Uncharacterized protein (MYBBP1A) in Cavia porcellus [H0VQH0]

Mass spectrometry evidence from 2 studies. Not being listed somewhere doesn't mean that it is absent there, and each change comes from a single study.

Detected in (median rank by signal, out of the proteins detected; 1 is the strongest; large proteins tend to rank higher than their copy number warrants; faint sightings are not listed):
- retina: no. 220 of 6600 (1 study)
- sclera: no. 320 of 6100 (1 study)
- choroid: no. 650 of 6700 (1 study)

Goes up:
- aortic constriction plus isoproterenol heart failure vs sham control [left ventricle free wall of guinea pig hearts]: 1.8-fold (n=4)